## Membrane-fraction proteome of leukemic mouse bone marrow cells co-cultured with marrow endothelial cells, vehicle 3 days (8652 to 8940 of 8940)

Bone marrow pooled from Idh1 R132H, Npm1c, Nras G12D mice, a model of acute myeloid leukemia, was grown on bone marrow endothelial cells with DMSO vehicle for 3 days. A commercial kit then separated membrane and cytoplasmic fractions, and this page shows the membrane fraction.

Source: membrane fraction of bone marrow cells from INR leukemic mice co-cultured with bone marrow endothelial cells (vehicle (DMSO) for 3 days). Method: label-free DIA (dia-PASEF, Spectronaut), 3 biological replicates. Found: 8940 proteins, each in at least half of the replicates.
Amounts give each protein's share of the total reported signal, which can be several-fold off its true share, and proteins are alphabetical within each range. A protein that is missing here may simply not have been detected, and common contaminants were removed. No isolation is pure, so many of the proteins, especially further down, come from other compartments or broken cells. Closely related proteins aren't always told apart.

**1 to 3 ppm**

| gene | accession | annotated in |
| --- | --- | --- |
| Adprm | Q99KS6 |  |
| Aen | Q9CZI9 | nucleus and nucleolus |
| Cdkn2c | Q60772 |  |
| Cep152 | A2AUM9 | cytoplasm and cytoskeleton |
| Cep170b | Q80U49 | cytoplasm and cytoskeleton |
| Cfap97 | Q6ZPR1 |  |
| Chst15 | Q91XQ5 | Golgi |
| Dapk2 | Q8VDF3 | cytoplasm and cytoplasmic vesicle |
| Dgkd | E9PUQ8 | cell membrane and membrane |
| Eeig1 | Q78T81 | nucleus and cytoplasm |
| Fancc | P50652 | nucleus and cytoplasm |
| Fbxl6 | Q9QXW0 |  |
| Frmd6 | Q8C0V9 | cytoplasm and cell membrane |
| Glb1l2 | Q3UPY5 | secreted |
| Gpatch2 | Q7TQC7 | nucleus and nucleolus |
| Gtdc1 | Q8BW56 | cytoplasm and nucleus |
| Irf7 | P70434 | nucleus and cytoplasm |
| Lcmt2 | Q8BYR1 |  |
| Lgr4 | A2ARI4 | cell membrane |
| Lrrc58 | Q3UGP9 |  |
| Mapk8ip3 | Q9ESN9 | cytoplasm and Golgi |
| Mertk | Q60805 | cell membrane |
| Mpp2 | Q9WV34 | cell projection and dendrite |
| Nabp1 | Q8BGW5 | nucleus |
| Nacc2 | Q9DCM7 | nucleus |
| Nek4 | Q9Z1J2 | cytoplasm and cell projection |
| Oscp1 | Q8BHW2 | basal cell membrane |
| P2ry6 | Q9ERK9 | cell membrane |
| Ptpn21 | Q62136 | cytoplasm and cytoskeleton |
| Q8BGC1 | Q8BGC1 |  |
| Rubcnl | Q3TD16 | cytoplasmic vesicle and autophagosome membrane |
| Sh3d19 | Q91X43 | cytoplasm |
| Slc49a3 | Q8CE47 | membrane |
| Sox5 | P35710 | nucleus |
| Spata2 | Q8K004 | cytoplasm and nucleus |
| Stfa3 | P35173 | cytoplasm |
| Stxbp4 | Q9WV89 | cytoplasm |
| Traf1 | P39428 | cytoplasm |
| Trem2 | Q99NH8 | cell membrane and secreted |
| Yap1 | P46938 | cytoplasm and nucleus |
| Zbed6 | D2EAC2 | nucleus and nucleolus |
| Zdhhc8 | Q5Y5T5 | Golgi and mitochondrion |
| Zfp1 | P08042 | nucleus |
| Znf496 | Q5SXI5 | nucleus |

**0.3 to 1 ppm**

| gene name | protein id | annotated in |
| --- | --- | --- |
| Abca8b | Q8K440 | cell membrane and basolateral cell membrane |
| Abcc3 | B2RX12 | basolateral cell membrane and basal cell membrane |
| Ablim2 | Q8BL65 | cytoplasm |
| Acvr2a | P27038 | cell membrane |
| Acy3 | Q91XE4 | apical cell membrane and cytoplasm |
| Airim | Q499E6 | nucleus and cytoplasm |
| Alkbh2 | Q6P6J4 | nucleus and nucleolus |
| Ankrd49 | Q8VE42 | nucleus |
| Ankrd9 | Q8BH83 | cytoplasmic vesicle and cytoplasm |
| Arhgef5 | E9Q7D5 | nucleus and cytoplasm |
| Atmin | Q6P9S1 | nucleus |
| Atn1 | O35126 | cytoplasm and perinuclear region |
| Atp2b2 | Q9R0K7 | cell membrane and apical cell membrane |
| Atxn7 | Q8R4I1 | nucleus and nucleolus |
| Bank1 | Q80VH0 |  |
| Bbs9 | Q811G0 | cell projection and cilium membrane |
| Bcl9 | Q9D219 | nucleus |
| Bdp1 | Q571C7 | nucleus |
| Bmf | Q91ZE9 |  |
| Btbd3 | P58545 | cytoplasm and cytosol |
| Ca12 | Q8CI85 | membrane and cell membrane |
| Caap1 | Q8VDY9 |  |
| Carmil2 | Q3V3V9 | cytoplasm and cytoskeleton |
| Cass4 | Q08EC4 | cytoplasm and cytoskeleton |
| Ccdc142 | Q8CAI1 |  |
| Ccdc18 | Q640L5 | cytoplasm and cytoskeleton |
| Ccdc85c | E9Q6B2 | cell junction and tight junction |
| Ccn1 | P18406 | secreted |
| Cd300c2 | Q7TSN2 | cell membrane |
| Cd99l2 | Q8BIF0 | cell membrane and cell junction |
| Cdadc1 | Q8BMD5 | cytoplasm and nucleus |
| Cdc42ep2 | Q8JZX9 | endomembrane system and cytoplasm |
| Cdc6 | O89033 | nucleus and cytoplasm |
| Cdc7 | Q9Z0H0 | nucleus |
| Cdh1 | P09803 | cell junction and adherens junction |
| Cenpb | P27790 | nucleus and chromosome |
| Cep162 | Q6ZQ06 | cytoplasm and cytoskeleton |
| Cfh | P06909 | secreted |
| Chl1 | P70232 | cell membrane and secreted |
| Chpf | Q6IQX7 | Golgi and cytoplasm |
| Chtf8 | P0CG15 | nucleus |
| Cibar1 | Q8BP22 | cytoplasm and cytoskeleton |
| Clstn3 | Q99JH7 | postsynaptic cell membrane and endoplasmic reticulum |
| Col25a1 | Q99MQ5 | membrane |
| Crcp | O35427 | nucleus and cell membrane |
| Crem | P27699 | nucleus and cytoplasm |
| Crtc2 | Q3U182 | cytoplasm and nucleus |
| Csf1 | P07141 | cell membrane and secreted |
| Ctnnal1 | O88327 | cytoplasm and cytoskeleton |
| Ctsf | Q9R013 | lysosome |
| Cuedc1 | Q8R3V6 |  |
| Cxxc5 | Q91WA4 | nucleus and cytoplasm |
| Dcun1d4 | Q8CCA0 | nucleus |
| Dedd | Q9Z1L3 | cytoplasm and nucleus |
| Dennd2a | Q8C4S8 | cytoplasm and cytoskeleton |
| Deptor | Q570Y9 | lysosome |
| Dmwd | Q08274 | cytoplasm and nucleus |
| Dnajc24 | Q91ZF0 | cytoplasm and cytoskeleton |
| Dync2i1 | Q8C761 | cell projection and cilium |
| E2f1 | Q61501 | nucleus |
| E2f6 | O54917 | nucleus |
| E4f1 | Q8CCE9 | nucleus and nucleoplasm |
| Efnb1 | P52795 | cell membrane and membrane raft |
| Enox2 | Q8R0Z2 | cell membrane and secreted |
| Erbb3 | Q61526 | membrane |
| Ercc8 | Q8CFD5 | nucleus and chromosome |
| Ess2 | O70279 | nucleus |
| Eva1b | Q8K2Y3 | membrane |
| Fchsd1 | Q6PFY1 | cytoplasm and perikaryon |
| Fem1c | Q8CEF1 |  |
| Fgfr1 | P16092 | cell membrane and nucleus |
| Fhit | O89106 | cytoplasm and nucleus |
| Fktn | Q8R507 | Golgi and cytoplasm |
| Foxo1 | Q9R1E0 | cytoplasm and nucleus |
| Fuom | Q8R2K1 |  |
| Gask1b | Q3UPI1 | Golgi |
| Ggt7 | Q99JP7 | membrane |
| Gipr | Q0P543 | cell membrane |
| Hebp1 | Q9R257 | cytoplasm |
| Hinfp | Q8K1K9 | nucleus |
| Hipk2 | Q9QZR5 | nucleus and pml body |
| Hmg20b | Q9Z104 | nucleus and chromosome |
| Hmgn3 | Q9DCB1 | nucleus |
| Hoxa11 | P31311 | nucleus |
| Hpgds | Q9JHF7 | cytoplasm |
| Ier5 | O89113 | nucleus and cytoplasm |
| Ifi27l2b | Q8VC49 | mitochondrion |
| Ift20 | Q61025 | Golgi and cytoplasm |
| Ift46 | Q9DB07 | cytoplasm and cytoskeleton |
| Ift81 | O35594 | cell projection and cilium |
| Ift88 | Q61371 | cytoplasm and cytoskeleton |
| Igf1r | Q60751 | cell membrane |
| Igfbp5 | Q07079 | secreted and cytoplasm |
| Ighm | P01872 | secreted and cell membrane |
| Invs | O89019 | cytoplasm and cytoskeleton |
| Irs2 | P81122 | cytoplasm and cytosol |
| Itgb8 | Q0VBD0 | cell membrane |
| Katnbl1 | Q9CWJ3 | nucleus and cytoplasm |
| Katnip | Q8C753 | cytoplasm and cytoskeleton |
| Kctd4 | Q9D7X1 |  |
| Kdm5b | Q80Y84 | nucleus |
| Kifc3 | O35231 | cytoplasm and cytoskeleton |
| Klhl42 | Q8BFQ9 | cytoplasm and cytoskeleton |
| Krcc1 | Q99JT5 |  |
| Lfng | O09010 | Golgi |
| Lix1l | Q8BQ89 |  |
| Lrch2 | Q3UMG5 |  |
| Lsr | Q99KG5 | cell membrane and cell junction |
| Lzts2 | Q91YU6 | cytoplasm and cytoskeleton |
| Maml1 | Q6T264 | nucleus |
| Marchf1 | Q6NZQ8 | cytoplasmic vesicle membrane and late endosome membrane |
| Mbd4 | Q9Z2D7 | nucleus |
| Mcm10 | Q0VBD2 | nucleus |
| Med29 | Q9DB91 | nucleus |
| Mknk2 | Q8CDB0 | cytoplasm and nucleus |
| Mks1 | Q5SW45 | cytoplasm and cytoskeleton |
| Mlx | O08609 | cytoplasm and nucleus |
| Mpzl1 | Q3TEW6 | membrane |
| Ms4a6d | Q99N07 | membrane |
| Mt2 | P02798 |  |
| Mtf1 | Q07243 | nucleus and cytoplasm |
| Mtmr11 | Q3V1L6 |  |
| Mtus1 | Q5HZI1 | mitochondrion and Golgi |
| Myh2 | G3UW82 | cytoplasm and myofibril |
| Myzap | Q3UIJ9 | cytoplasm and cytoskeleton |
| Net1 | Q9Z206 | cytoplasm and nucleus |
| Nfkbie | O54910 | cytoplasm |
| Nfkbiz | Q9EST8 | nucleus |
| Nhsl1 | Q8CAF4 |  |
| Nlrc5 | C3VPR6 | cytoplasm |
| Numbl | O08919 | cytoplasm |
| Pcgf2 | P23798 | nucleus |
| Pcyt1b | Q811Q9 | endoplasmic reticulum and cytoplasm |
| Pde9a | O70628 | cell projection and ruffle membrane |
| Pex19 | Q8VCI5 | cytoplasm and peroxisome |
| Pheta1 | Q8BH49 | early endosome and recycling endosome |
| Phf20 | Q8BLG0 | nucleus |
| Phlpp1 | Q8CHE4 | cytoplasm and membrane |
| Pkib | Q04758 |  |
| Plcb1 | Q9Z1B3 | nucleus and cytoplasm |
| Plk4 | Q64702 | cytoplasm and cytoskeleton |
| Pole4 | Q9CQ36 | nucleus |
| Poli | Q6R3M4 | nucleus |
| Polr2j | O08740 | nucleus |
| Proser3 | Q7TSA6 | cytoplasm and cytoskeleton |
| Ptch1 | Q61115 | cell membrane |
| Ptger4 | P32240 | cell membrane |
| Q3U7U4 | Q3U7U4 | membrane |
| Rab11fip4 | Q8BQP8 | recycling endosome membrane and cleavage furrow |
| Rabgap1l | A6H6A9 | early endosome and Golgi |
| Ralgds | Q03385 | cytoplasm and nucleus |
| Ralgps1 | A2AR50 | cytoplasm and cell membrane |
| Rarg | P18911 | nucleus and cytoplasm |
| Rbm41 | Q8JZV4 |  |
| Rbm42 | Q91V81 | nucleus and cytoplasm |
| Rbpms | Q9WVB0 | nucleus and cytoplasm |
| Rhoq | Q8R527 | cytoplasm and cell membrane |
| Rilp | Q5ND29 | late endosome membrane and lysosome |
| Rtel1 | Q0VGM9 | nucleus |
| S100a1 | P56565 | cytoplasm and sarcoplasmic reticulum |
| Scai | Q8C8N2 | membrane and nucleus |
| Scin | Q60604 | cytoplasm and cytoskeleton |
| Secisbp2l | Q6A098 |  |
| Senp8 | Q9D2Z4 |  |
| Sgo1 | Q9CXH7 | nucleus and chromosome |
| Siglec12 | Q91Y57 | membrane |
| Slc16a11 | Q5NC32 | endoplasmic reticulum and cell membrane |
| Slc26a6 | Q8CIW6 | cell membrane and apical cell membrane |
| Slco2a1 | Q9EPT5 | cell membrane and basal cell membrane |
| Slf2 | Q6P9P0 | nucleus and pml body |
| Smox | Q99K82 | cytoplasm and nucleus |
| Snapc3 | Q9D2C9 | nucleus |
| Snapc4 | Q8BP86 | nucleus |
| Sox4 | Q06831 | nucleus |
| Spindoc | Q05AH6 | nucleus and chromosome |
| Srgap3 | Q812A2 |  |
| Swi5 | Q8K3D3 | nucleus |
| Sytl2 | Q99N50 | melanosome membrane and cell membrane |
| Tbc1d8 | Q9Z1A9 |  |
| Tbkbp1 | A2A9T0 |  |
| Tedc2 | Q6GQV0 | cell projection and cilium |
| Tlcd1 | Q99JT6 | cell membrane |
| Tlnrd1 | Q9ERE8 |  |
| Tlr1 | Q9EPQ1 | cell membrane and cytoplasmic vesicle |
| Tlr12 | Q6QNU9 | membrane |
| Tmco4 | Q91WU4 | membrane |
| Tmem106c | Q80VP8 | endoplasmic reticulum and membrane |
| Tmem127 | Q8BGP5 | cell membrane and cytoplasm |
| Tmem132a | Q922P8 | Golgi and endoplasmic reticulum |
| Tnfaip1 | O70479 | cytoplasm and nucleus |
| Tnfrsf9 | P20334 | cell membrane |
| Tomm6 | Q9CQN3 | mitochondrion |
| Traip | Q8VIG6 | nucleus and nucleoplasm |
| Trim36 | Q80WG7 | cytoplasm and cytoplasmic vesicle |
| Usp36 | B1AQJ2 | nucleus and nucleolus |
| Vps9d1 | Q8C190 |  |
| Wipf2 | Q6PEV3 | cytoplasm and cytoskeleton |
| Yju2b | Q9D516 | nucleus |
| Zbed3 | Q9D0L1 | cytoplasm and membrane |
| Zbtb14 | Q08376 | nucleus |
| Zbtb44 | Q8R0A2 | nucleus |
| Zc4h2 | Q68FG0 | cytoplasm and nucleus |
| Zfyve19 | Q9DAZ9 | cytoplasm and cytoskeleton |
| Zkscan3 | Q91VW9 | nucleus and cytoplasm |
| Znf146 | Q8BQN6 | nucleus |
| Znf24 | Q91VN1 | nucleus |
| Znf280d | Q68FE8 | nucleus |
| Znf346 | Q9R0B7 | nucleus and nucleolus |
| Znf385a | Q8VD12 | cytoplasm and nucleus |
| Znf436 | Q8BPP0 | nucleus |
| Znf524 | Q9D0B1 | nucleus |
| Znf628 | Q8CJ78 | nucleus |
| Znf703 | P0CL69 | nucleus and cytoplasm |
| Znhit6 | Q3UFB2 |  |
| Zswim1 | Q9CWV7 |  |

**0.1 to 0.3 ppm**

| symbol | protein id | annotated in |
| --- | --- | --- |
| Arrdc4 | A0A0B4J1F4 | early endosome and cell membrane |
| Atp2a1 | Q8R429 | endoplasmic reticulum and sarcoplasmic reticulum membrane |
| Cdr2 | P97817 |  |
| Cemip | Q8BI06 | nucleus and cytoplasm |
| Cenph | Q9QYM8 | nucleus and chromosome |
| Cep41 | Q99NF3 | cytoplasm and cytoskeleton |
| Dyrk1b | Q9Z188 | nucleus and nucleolus |
| Gin1 | Q8K259 |  |
| Gon7 | P0C8B4 | nucleus |
| Gtf2ird2 | Q99NI3 | nucleus |
| Habp4 | Q9JKS5 | nucleus and cytoplasm |
| Id1 | P20067 | cytoplasm and nucleus |
| Ifi205a | Q8CGE8 | nucleus |
| Inhba | Q04998 | secreted |
| Kank1 | E9Q238 | cytoplasm and cell cortex |
| Lcor | Q6ZPI3 | nucleus |
| Mdm2 | P23804 | nucleus and nucleoplasm |
| Mfap4 | Q9D1H9 | secreted and extracellular space |
| Nfkbil1 | O88995 | nucleus |
| Plscr2 | Q9DCW2 | membrane |
| Plxna4 | Q80UG2 | cell membrane |
| Prex2 | Q3LAC4 |  |
| Rapgef4 | Q9EQZ6 | cytoplasm and membrane |
| Spp1 | P10923 | secreted |
| Znf428 | Q8C1M2 |  |
| Znf431 | E9QAG8 | nucleus |

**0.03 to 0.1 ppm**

| gene | accession | annotated in |
| --- | --- | --- |
| Cnr2 | P47936 | cell membrane and cell projection |
| Ehbp1 | Q69ZW3 | cytoplasm and membrane |
| Rnf4 | Q9QZS2 | cytoplasm and nucleus |
| Slc18b1 | D3Z5L6 | cytoplasmic vesicle and secretory vesicle membrane |